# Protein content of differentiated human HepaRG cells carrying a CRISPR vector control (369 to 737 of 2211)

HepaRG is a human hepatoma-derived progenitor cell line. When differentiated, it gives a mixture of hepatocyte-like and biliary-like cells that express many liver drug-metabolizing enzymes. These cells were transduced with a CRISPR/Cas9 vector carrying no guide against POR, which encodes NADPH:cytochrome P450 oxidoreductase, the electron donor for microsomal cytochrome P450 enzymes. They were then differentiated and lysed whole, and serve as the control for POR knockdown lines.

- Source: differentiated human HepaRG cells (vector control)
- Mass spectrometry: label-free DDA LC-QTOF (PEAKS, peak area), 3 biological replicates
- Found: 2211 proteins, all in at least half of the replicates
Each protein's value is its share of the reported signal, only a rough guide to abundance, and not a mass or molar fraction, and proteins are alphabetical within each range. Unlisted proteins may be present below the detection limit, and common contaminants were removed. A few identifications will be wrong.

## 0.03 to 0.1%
gene name,accession,description
A0A3B3ITX4,A0A3B3ITX4,Uncharacterized protein
A1CF,Q9NQ94,APOBEC1 complementation factor
ABHD14B,Q96IU4,Putative protein-lysine deacylase ABHD14B
ACSM3,H3BSM0,Acyl-coenzyme A synthetase ACSM3 mitochondrial
ACSS2,Q9NR19,"Acetyl-coenzyme A synthetase, cytoplasmic"
ACTN1,P12814,Alpha-actinin-1
ADH6,P28332,Alcohol dehydrogenase 6
AFG3L2,Q9Y4W6,Mitochondrial inner membrane m-AAA protease component AFG3L2
AGL,P35573,Glycogen debranching enzyme
AK4,P27144,"Adenylate kinase 4, mitochondrial"
AKR7A2,O43488,Aflatoxin B1 aldehyde reductase member 2
ALDH5A1,P51649,"Succinate-semialdehyde dehydrogenase, mitochondrial"
ANXA7,P20073,Annexin A7
AP1B1,Q10567,AP-1 complex subunit beta-1
APEH,C9JIF9,Acylamino-acid-releasing enzyme
APMAP,Q9HDC9,Adipocyte plasma membrane-associated protein
APOC3,P02656,Apolipoprotein C-III
ATIC,P31939,Bifunctional purine biosynthesis protein ATIC
ATP2A2,P16615,Sarcoplasmic/endoplasmic reticulum calcium ATPase 2
ATP5ME,P56385,"ATP synthase F(0) complex subunit e, mitochondrial"
ATP5MF,P56134,"ATP synthase F(0) complex subunit f, mitochondrial"
ATP5MG,E9PN17,ATP synthase subunit g mitochondrial
ATP6V1A,P38606,V-type proton ATPase catalytic subunit A
C11orf54,Q9H0W9,Ester hydrolase C11orf54
C1QBP,Q07021,"Complement component 1 Q subcomponent-binding protein, mitochondrial"
CAV1,Q03135,Caveolin-1
CKAP4,Q07065,Cytoskeleton-associated protein 4
CLIC1,O00299,Chloride intracellular channel protein 1
CMBL,Q96DG6,Carboxymethylenebutenolidase homolog
COASY,Q13057,Bifunctional coenzyme A synthase
COPB1,P53618,Coatomer subunit beta
COX4I1,P13073,"Cytochrome c oxidase subunit 4 isoform 1, mitochondrial"
COX6C,P09669,Cytochrome c oxidase subunit 6C
CPNE3,O75131,Copine-3
CRYZ,Q08257,Quinone oxidoreductase
CSE1L,P55060,Exportin-2
CSTB,P04080,Cystatin-B
CTNNA1,P35221,Catenin alpha-1
DDB1,Q16531,DNA damage-binding protein 1
DDX1,Q92499,ATP-dependent RNA helicase DDX1
DDX17,A0A1W2PQ51,Probable ATP-dependent RNA helicase DDX17
DDX5,P17844,Probable ATP-dependent RNA helicase DDX5
DECR2,Q9NUI1,"Peroxisomal 2,4-dienoyl-CoA reductase [(3E)-enoyl-CoA-producing]"
DHCR24,Q15392,Delta(24)-sterol reductase
DHRS4,Q9BTZ2,Dehydrogenase/reductase SDR family member 4
DLAT,P10515,"Dihydrolipoyllysine-residue acetyltransferase component of pyruvate dehydrogenase complex, mitochondrial"
DSP,P15924,Desmoplakin
E9PNW4,E9PNW4,CD59 glycoprotein
EFTUD2,Q15029,116 kDa U5 small nuclear ribonucleoprotein component
EIF3A,Q14152,Eukaryotic translation initiation factor 3 subunit A
EIF4A1,P60842,Eukaryotic initiation factor 4A-I
EIF5,P55010,Eukaryotic translation initiation factor 5
ELAVL1,Q15717,ELAV-like protein 1
EPRS1,P07814,Bifunctional glutamate/proline--tRNA ligase
ERP29,P30040,Endoplasmic reticulum resident protein 29
ESD,P10768,S-formylglutathione hydrolase
ESYT1,Q9BSJ8,Extended synaptotagmin-1
ETFDH,Q16134,"Electron transfer flavoprotein-ubiquinone oxidoreductase, mitochondrial"
EZR,P15311,Ezrin
FBL,P22087,rRNA 2'-O-methyltransferase fibrillarin
FDXR,P22570,"NADPH:adrenodoxin oxidoreductase, mitochondrial"
FMO3,P31513,Flavin-containing monooxygenase 3
GALK1,P51570,Galactokinase
GARS1,P41250,Glycine--tRNA ligase
GCLC,P48506,Glutamate--cysteine ligase catalytic subunit
GGH,Q92820,Gamma-glutamyl hydrolase
GLB1,P16278,Beta-galactosidase
GSTA1,P08263,Glutathione S-transferase A1
GUSB,P08236,Beta-glucuronidase
GYS1,P13807,"Glycogen [starch] synthase, muscle"
H2BC12,O60814,Histone H2B type 1-K
H2BC12L,P57053,Histone H2B type F-S
H2BC13,Q99880,Histone H2B type 1-L
H2BC14,Q99879,Histone H2B type 1-M
H2BC15,Q99877,Histone H2B type 1-N
H2BC4,P62807,Histone H2B type 1-C/E/F/G/I
HEXA,H3BS10,Beta-hexosaminidase
HIBCH,Q6NVY1,"3-hydroxyisobutyryl-CoA hydrolase, mitochondrial"
HKDC1,Q2TB90,Hexokinase HKDC1
HNRNPA3,P51991,Heterogeneous nuclear ribonucleoprotein A3
HNRNPAB,D6R9P3,Heterogeneous nuclear ribonucleoprotein A/B
HNRNPD,Q14103,Heterogeneous nuclear ribonucleoprotein D0
HSD17B11,D6RCD0,Estradiol 17-beta-dehydrogenase 11
HSDL2,Q6YN16,Hydroxysteroid dehydrogenase-like protein 2
HSPA4,P34932,Heat shock 70 kDa protein 4
HTATIP2,Q9BUP3,Protein HTATIP2
IARS1,P41252,"Isoleucine--tRNA ligase, cytoplasmic"
IARS2,Q9NSE4,"Isoleucine--tRNA ligase, mitochondrial"
IDH3A,P50213,"Isocitrate dehydrogenase [NAD] subunit alpha, mitochondrial"
IMPDH2,H0Y4R1,Inosine-5'-monophosphate dehydrogenase 2
IQGAP2,F5H7S7,Ras GTPase-activating-like protein IQGAP2
ISOC2,Q96AB3,Isochorismatase domain-containing protein 2
KHSRP,Q92945,Far upstream element-binding protein 2
KPNB1,Q14974,Importin subunit beta-1
KTN1,Q86UP2,Kinectin
LONP1,K7EKE6,Lon protease homolog mitochondrial
LRP1,Q07954,Prolow-density lipoprotein receptor-related protein 1
LRRC59,Q96AG4,Leucine-rich repeat-containing protein 59
LTA4H,P09960,Leukotriene A-4 hydrolase
MAP4,P27816,Microtubule-associated protein 4
MCCC1,E9PG35,Methylcrotonoyl-CoA carboxylase subunit alpha mitochondrial
MGST1,P10620,Microsomal glutathione S-transferase 1
MMUT,P22033,"Methylmalonyl-CoA mutase, mitochondrial"
MPST,P25325,3-mercaptopyruvate sulfurtransferase
MTCH2,Q9Y6C9,Mitochondrial carrier homolog 2
MVP,Q14764,Major vault protein
MYL12B,O14950,Myosin regulatory light chain 12B
NARS1,O43776,"Asparagine--tRNA ligase, cytoplasmic"
NDUFA4,O00483,Cytochrome c oxidase subunit NDUFA4
NDUFAB1,O14561,"Acyl carrier protein, mitochondrial"
NDUFS1,P28331,"NADH-ubiquinone oxidoreductase 75 kDa subunit, mitochondrial"
NHERF1,O14745,Na(+)/H(+) exchange regulatory cofactor NHE-RF1
NME1-NME2,Q32Q12,Nucleoside diphosphate kinase
NPC2,J3KMY5,NPC intracellular cholesterol transporter 2
NPEPPS,P55786,Puromycin-sensitive aminopeptidase
NSF,P46459,Vesicle-fusing ATPase
OGDH,Q02218,2-oxoglutarate dehydrogenase complex component E1
PABPC1,P11940,Polyadenylate-binding protein 1
PAICS,P22234,Bifunctional phosphoribosylaminoimidazole carboxylase/phosphoribosylaminoimidazole succinocarboxamide synthetase
PARP1,P09874,Poly [ADP-ribose] polymerase 1
PC,P11498,"Pyruvate carboxylase, mitochondrial"
PCBP2,Q15366,Poly(rC)-binding protein 2
PDCD6IP,Q8WUM4,Programmed cell death 6-interacting protein
PDLIM1,O00151,PDZ and LIM domain protein 1
PDXK,O00764,Pyridoxal kinase
PLIN2,Q99541,Perilipin-2
PPA1,Q15181,Inorganic pyrophosphatase
PPA2,Q9H2U2,"Inorganic pyrophosphatase 2, mitochondrial"
PPP3CA,Q08209,Protein phosphatase 3 catalytic subunit alpha
PRPF8,Q6P2Q9,Pre-mRNA-processing-splicing factor 8
PSMA1,P25786,Proteasome subunit alpha type-1
PSMA4,P25789,Proteasome subunit alpha type-4
PSMA5,P28066,Proteasome subunit alpha type-5
PSMA6,G3V5Z7,Proteasome subunit alpha type
PSMA7,O14818,Proteasome subunit alpha type-7
PSMB1,P20618,Proteasome subunit beta type-1
PSMC2,P35998,26S proteasome regulatory subunit 7
PSMC3,P17980,26S proteasome regulatory subunit 6A
PSMC5,P62195,26S proteasome regulatory subunit 8
PSMC6,A0A087X2I1,26S proteasome regulatory subunit 10B
PTGES3,Q15185,Prostaglandin E synthase 3
PYGB,P11216,"Glycogen phosphorylase, brain form"
QARS1,P47897,Glutamine--tRNA ligase
RAB11B,Q15907,Ras-related protein Rab-11B
RAD23B,P54727,UV excision repair protein RAD23 homolog B
RALY,Q5QPL9,RNA-binding protein Raly
RARS1,P54136,"Arginine--tRNA ligase, cytoplasmic"
RBMX,P38159,"RNA-binding motif protein, X chromosome"
RBP4,Q5VY30,Retinol-binding protein
RDX,A0A2R8Y5S7,Radixin
REEP6,Q96HR9,Receptor expression-enhancing protein 6
RNH1,P13489,Ribonuclease inhibitor
RNPEP,Q9H4A4,Aminopeptidase B
RPL10,X1WI28,60S ribosomal protein L10
RPL13A,P40429,Large ribosomal subunit protein uL13
RPL15,P61313,Large ribosomal subunit protein eL15
RPL17,A0A087WXM6,60S ribosomal protein L17
RPL18A,M0R117,60S ribosomal protein L18a
RPL19,J3QR09,Ribosomal protein L19
RPL24,C9JXB8,60S ribosomal protein L24
RPL27,P61353,Large ribosomal subunit protein eL27
RPL27A,P46776,Large ribosomal subunit protein uL15
RPL30,P62888,Large ribosomal subunit protein eL30
RPL31,P62899,Large ribosomal subunit protein eL31
RPL32,D3YTB1,60S ribosomal protein L32
RPL34,P49207,Large ribosomal subunit protein eL34
RPL36,Q9Y3U8,Large ribosomal subunit protein eL36
RPL8,P62917,Large ribosomal subunit protein uL2
RPL9,P32969,Large ribosomal subunit protein uL6
RPS10,P46783,Small ribosomal subunit protein eS10
RPS10-NUDT3,A0A1W2PQS6,RPS10-NUDT3 readthrough
RPS11,P62280,Small ribosomal subunit protein uS17
RPS16,P62249,Small ribosomal subunit protein uS9
RPS26,P62854,Small ribosomal subunit protein eS26
RPS6,P62753,Small ribosomal subunit protein eS6
RPS8,P62241,Small ribosomal subunit protein eS8
RTN4,F8W914,Reticulon
SDHB,P21912,"Succinate dehydrogenase [ubiquinone] iron-sulfur subunit, mitochondrial"
SEC22B,O75396,Vesicle-trafficking protein SEC22b
SEC23A,Q15436,Protein transport protein Sec23A
SEC31A,O94979,Protein transport protein Sec31A
SEPTIN9,Q9UHD8,Septin-9
SET,Q01105,Protein SET
SFXN1,Q9H9B4,Sideroflexin-1
SHMT1,P34896,"Serine hydroxymethyltransferase, cytosolic"
SLC25A11,Q02978,Mitochondrial 2-oxoglutarate/malate carrier protein
SNRPB,P14678,Small nuclear ribonucleoprotein-associated proteins B and B'
SNRPD3,P62318,Small nuclear ribonucleoprotein Sm D3
SNU13,A0A3B3IUA2,NHP2-like protein 1
ST13,P50502,Hsc70-interacting protein
STIP1,P31948,Stress-induced-phosphoprotein 1
SUCLA2,A0A2R8YDQ9,Succinate--CoA ligase
SULT1A1,P50225,Sulfotransferase 1A1
TECR,Q9NZ01,Very-long-chain enoyl-CoA reductase
TF,P02787,Serotransferrin
TMED10,P49755,Transmembrane emp24 domain-containing protein 10
TMT1A,Q9H8H3,Thiol S-methyltransferase TMT1A
TOMM70,O94826,Mitochondrial import receptor subunit TOM70
TPM3,A0A087WWU8,Tropomyosin alpha-3 chain
TUBA4A,P68366,Tubulin alpha-4A chain
TXNDC5,Q8NBS9,Thioredoxin domain-containing protein 5
VAPA,Q9P0L0,Vesicle-associated membrane protein-associated protein A
VARS1,P26640,Valine--tRNA ligase
VDAC3,Q9Y277,Non-selective voltage-gated ion channel VDAC3
VPS35,Q96QK1,Vacuolar protein sorting-associated protein 35
VTN,P04004,Vitronectin
WDR1,O75083,WD repeat-containing protein 1
XPO1,O14980,Exportin-1
YWHAG,P61981,14-3-3 protein gamma

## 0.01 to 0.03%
gene,protein id,protein
A0A096LPI6,A0A096LPI6,Uncharacterized protein
AARS1,P49588,"Alanine--tRNA ligase, cytoplasmic"
ABCD3,P28288,ATP-binding cassette sub-family D member 3
ACADL,P28330,"Long-chain specific acyl-CoA dehydrogenase, mitochondrial"
ACOT13,Q9NPJ3,Acyl-coenzyme A thioesterase 13
ACSL4,O60488,Long-chain-fatty-acid--CoA ligase 4
ACTB,P60709,"Actin, cytoplasmic 1"
ACTR3,P61158,Actin-related protein 3
ADK,P55263,Adenosine kinase
AGT,P01019,Angiotensinogen
AK1,P00568,Adenylate kinase isoenzyme 1
ALDOC,P09972,Fructose-bisphosphate aldolase C
ANP32A,H0YN26,Acidic leucine-rich nuclear phosphoprotein 32 family member A
AP2B1,P63010,AP-2 complex subunit beta
ARCN1,P48444,Coatomer subunit delta
ARF1,P84077,ADP-ribosylation factor 1
ARF3,P61204,ADP-ribosylation factor 3
ARF4,P18085,ADP-ribosylation factor 4
ARL6IP5,O75915,PRA1 family protein 3
ATP1B1,P05026,Sodium/potassium-transporting ATPase subunit beta-1
ATP5PF,P18859,"ATP synthase peripheral stalk subunit F6, mitochondrial"
ATP6V1B2,P21281,"V-type proton ATPase subunit B, brain isoform"
B2M,P61769,Beta-2-microglobulin
BCAP31,A0A2R8Y5M6,B-cell receptor-associated protein 31
BCAT2,O15382,"Branched-chain-amino-acid aminotransferase, mitochondrial"
C3,P01024,Complement C3
CAPN1,P07384,Calpain-1 catalytic subunit
CAPN2,P17655,Calpain-2 catalytic subunit
CAPNS1,P04632,Calpain small subunit 1
COPG1,Q9Y678,Coatomer subunit gamma-1
COX7A2,P14406,"Cytochrome c oxidase subunit 7A2, mitochondrial"
CPOX,P36551,"Oxygen-dependent coproporphyrinogen-III oxidase, mitochondrial"
CPT1A,P50416,"Carnitine O-palmitoyltransferase 1, liver isoform"
CRAT,P43155,Carnitine O-acetyltransferase
CRYL1,Q9Y2S2,Lambda-crystallin homolog
CTNNB1,A0A2R8Y7Z0,Catenin beta-1
CTNND1,C9JZR2,Catenin delta-1
CYB5R1,Q9UHQ9,NADH-cytochrome b5 reductase 1
CYC1,P08574,"Cytochrome c1, heme protein, mitochondrial"
CYP2E1,P05181,Cytochrome P450 2E1
CYP4F11,Q9HBI6,Cytochrome P450 4F11
DARS1,P14868,"Aspartate--tRNA ligase, cytoplasmic"
DDAH1,O94760,"N(G),N(G)-dimethylarginine dimethylaminohydrolase 1"
DDOST,A0A0C4DGS1,Dolichyl-diphosphooligosaccharide--protein glycosyltransferase 48 kDa subunit
DDX3X,F6S8Q4,ATP-dependent RNA helicase DDX3X
DHCR7,Q9UBM7,7-dehydrocholesterol reductase
DHRS7,Q9Y394,Dehydrogenase/reductase SDR family member 7
DIABLO,Q9NR28,Diablo IAP-binding mitochondrial protein
ECI2,A0A0C4DGA2,Enoyl-CoA delta isomerase 2 mitochondrial
EIF3E,P60228,Eukaryotic translation initiation factor 3 subunit E
EPDR1,Q9UM22,Mammalian ependymin-related protein 1
ERGIC1,Q969X5,Endoplasmic reticulum-Golgi intermediate compartment protein 1
ETHE1,O95571,"Persulfide dioxygenase ETHE1, mitochondrial"
FARSB,Q9NSD9,Phenylalanine--tRNA ligase beta subunit
FAU,P62861,Ubiquitin-like FUBI-ribosomal protein eS30 fusion protein
FDPS,P14324,Farnesyl pyrophosphate synthase
FIS1,Q9Y3D6,Mitochondrial fission 1 protein
FLNA,P21333,Filamin-A
FUBP1,Q96AE4,Far upstream element-binding protein 1
GCDH,Q92947,"Glutaryl-CoA dehydrogenase, mitochondrial"
GCKR,Q14397,Glucokinase regulatory protein
GGCT,O75223,Gamma-glutamylcyclotransferase
GLYAT,Q6IB77,Glycine N-acyltransferase
GSS,A0A2R8Y430,Glutathione synthetase
H2AZ1,P0C0S5,Histone H2A.Z
H2BC11,P06899,Histone H2B type 1-J
H2BC17,P23527,Histone H2B type 1-O
H2BC21,Q16778,Histone H2B type 2-E
H2BC3,P33778,Histone H2B type 1-B
H6PD,O95479,GDH/6PGL endoplasmic bifunctional protein
HDGF,P51858,Hepatoma-derived growth factor
HINT1,P49773,Adenosine 5'-monophosphoramidase HINT1
HNRNPF,P52597,Heterogeneous nuclear ribonucleoprotein F
HTRA1,Q92743,Serine protease HTRA1
ITGA3,P26006,Integrin alpha-3
J3QQQ9,J3QQQ9,KOW domain-containing protein
KHK,P50053,Ketohexokinase
LACTB,P83111,"Serine beta-lactamase-like protein LACTB, mitochondrial"
LDHD,Q86WU2,"Probable D-lactate dehydrogenase, mitochondrial"
LMAN1,P49257,Protein ERGIC-53
LMAN2,Q12907,Vesicular integral-membrane protein VIP36
LRRC47,Q8N1G4,Leucine-rich repeat-containing protein 47
MFGE8,Q08431,Lactadherin
MME,P08473,Neprilysin
MTX2,O75431,Metaxin-2
MYO1B,E9PDF6,Unconventional myosin-Ib
NACA,E9PAV3,"Nascent polypeptide-associated complex subunit alpha, muscle-specific form"
NANS,Q9NR45,N-acetylneuraminate-9-phosphate synthase
NAPA,P54920,Alpha-soluble NSF attachment protein
NAXD,Q8IW45,ATP-dependent (S)-NAD(P)H-hydrate dehydratase
NIT2,Q9NQR4,Omega-amidase NIT2
NOP56,O00567,Nucleolar protein 56
NOP58,Q9Y2X3,Nucleolar protein 58
NUCB1,Q02818,Nucleobindin-1
NUTF2,P61970,Nuclear transport factor 2
OPA1,O60313,"Dynamin-like GTPase OPA1, mitochondrial"
ORM1,P02763,Alpha-1-acid glycoprotein 1
PABPC4,Q13310,Polyadenylate-binding protein 4
PCYOX1,Q9UHG3,Prenylcysteine oxidase 1
PDLIM5,Q96HC4,PDZ and LIM domain protein 5
PGLS,O95336,6-phosphogluconolactonase
PHGDH,O43175,D-3-phosphoglycerate dehydrogenase
PITRM1,Q5JRX3,"Presequence protease, mitochondrial"
PLS3,A0A0A0MSQ0,Plastin-3
PPIF,P30405,"Peptidyl-prolyl cis-trans isomerase F, mitochondrial"
PRCP,P42785,Lysosomal Pro-X carboxypeptidase
PRDX4,Q13162,Peroxiredoxin-4
PSAT1,Q9Y617,Phosphoserine aminotransferase
PSMA2,P25787,Proteasome subunit alpha type-2
PSMA3,P25788,Proteasome subunit alpha type-3
PSMB2,P49721,Proteasome subunit beta type-2
PSMD4,P55036,26S proteasome non-ATPase regulatory subunit 4
PSMD5,Q16401,26S proteasome non-ATPase regulatory subunit 5
QDPR,P09417,Dihydropteridine reductase
RAB7A,P51149,Ras-related protein Rab-7a
RAP1B,P61224,Ras-related protein Rap-1b
RPL22,P35268,Large ribosomal subunit protein eL22
RPL26,J3QRI7,60S ribosomal protein L26
RPL28,P46779,Large ribosomal subunit protein eL28
RPL35,P42766,Large ribosomal subunit protein uL29
RPL38,P63173,Large ribosomal subunit protein eL38
RPS14,P62263,Small ribosomal subunit protein uS11
RPS15,S4R417,40S ribosomal protein S15
RPS23,P62266,Small ribosomal subunit protein uS12
RPS24,A0A087WUS0,40S ribosomal protein S24
RPS28,P62857,Small ribosomal subunit protein eS28
RTCB,Q9Y3I0,RNA-splicing ligase RtcB homolog
RUVBL1,Q9Y265,RuvB-like 1
S100A11,P31949,Protein S100-A11
SCCPDH,Q8NBX0,Saccharopine dehydrogenase-like oxidoreductase
SERPINB1,P30740,Leukocyte elastase inhibitor
SIAE,Q9HAT2,Sialate O-acetylesterase
SLC25A24,Q6NUK1,Mitochondrial adenyl nucleotide antiporter SLC25A24
SLC25A4,P12235,ADP/ATP translocase 1
SLC39A14,Q15043,Metal cation symporter ZIP14
SNRPN,J3QLE5,Small nuclear ribonucleoprotein-associated protein N
SRI,C9J0K6,Sorcin
SRP68,Q9UHB9,Signal recognition particle subunit SRP68
SRRM2,Q9UQ35,Serine/arginine repetitive matrix protein 2
SRSF3,P84103,Serine/arginine-rich splicing factor 3
SSB,P05455,Lupus La protein
SSBP1,A0A0G2JLD8,Single-stranded DNA-binding protein mitochondrial
STAT3,P40763,Signal transducer and activator of transcription 3
SUMF2,Q8NBJ7,Inactive C-alpha-formylglycine-generating enzyme 2
TFG,C9JJP5,Protein TFG
TPR,P12270,Nucleoprotein TPR
TPT1,P13693,Translationally-controlled tumor protein
TRAP1,Q12931,"Heat shock protein 75 kDa, mitochondrial"
TRIM28,Q13263,Transcription intermediary factor 1-beta
TUBB4B,P68371,Tubulin beta-4B chain
UBE2N,P61088,Ubiquitin-conjugating enzyme E2 N
UBE2V1,Q13404,Ubiquitin-conjugating enzyme E2 variant 1
UGGT1,Q9NYU2,UDP-glucose:glycoprotein glucosyltransferase 1
UGT2A3,Q6UWM9,UDP-glucuronosyltransferase 2A3
UQCRQ,O14949,Cytochrome b-c1 complex subunit 8
USP14,A6NJA2,Ubiquitin carboxyl-terminal hydrolase 14
USP7,Q93009,Ubiquitin carboxyl-terminal hydrolase 7
YWHAB,P31946,14-3-3 protein beta/alpha
YWHAH,Q04917,14-3-3 protein eta
YWHAQ,P27348,14-3-3 protein theta